# Caenorhabditis elegans chdh-1 (Glucose-methanol-choline oxidoreductase N-terminal domain-containing protein) [Q18429]

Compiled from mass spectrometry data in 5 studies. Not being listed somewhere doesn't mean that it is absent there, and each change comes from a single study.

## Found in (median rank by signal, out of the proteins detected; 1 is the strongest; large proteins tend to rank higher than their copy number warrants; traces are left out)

- whole animal — rank 2700 of 5000 (3 studies, 2400 to 2900)
- whole organism — rank 2900 of 5200 (2 studies, 2600 to 3200)

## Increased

- ufd-3 mutant vs wild type [whole Caenorhabditis elegans worms]: 2.3x (n=3)